# Mouse red blood cell metabolome after 9 Gy gamma irradiation compared with unirradiated controls

Mice that had received saline infusions were given 9 Gy of total-body cesium-137 irradiation, split into two fractions, and red blood cells were sampled four days afterwards. Unirradiated saline-infused mice serve as controls. The study asks how radiation, and separately iron overload, reshape metabolism in blood and organs.

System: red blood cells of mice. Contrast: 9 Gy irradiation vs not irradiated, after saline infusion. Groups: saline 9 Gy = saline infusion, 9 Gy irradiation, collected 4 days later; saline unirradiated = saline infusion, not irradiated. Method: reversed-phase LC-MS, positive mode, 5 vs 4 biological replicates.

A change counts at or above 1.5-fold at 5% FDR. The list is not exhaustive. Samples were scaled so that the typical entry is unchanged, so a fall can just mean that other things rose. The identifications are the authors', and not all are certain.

Of 98 compounds tested, 6 were higher and 13 lower in “saline 9 Gy” than in “saline unirradiated”.

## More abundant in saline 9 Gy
- N-Methylethanolamine phosphate	2.3-fold
- Pantetheine	2.2-fold
- Allantoic acid	2-fold
- Phosphate	2-fold
- Indole	2-fold
- Tryptophan	2-fold

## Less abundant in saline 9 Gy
- Spermidine	13-fold
- CAR 8:0	5.6-fold
- CAR 10:1	5.2-fold
- CAR 8:1	5.2-fold
- Spermine	4.7-fold
- Putrescine	3.1-fold
- CAR 6:0	2.2-fold
- CAR 20:4	1.9-fold
- CAR 3:0	1.9-fold
- CAR 14:0	1.7-fold
- Cytosine	1.7-fold
- CAR 12:0	1.7-fold
- CAR 4:0;OH	1.6-fold

Polyamines decrease strongly, as do acylcarnitines of chain lengths 3 to 20. Tryptophan, indole, allantoic acid and free phosphate increase. Allantoic acid is a product of purine oxidation, and tryptophan and indole link to the tryptophan metabolism that the study highlights.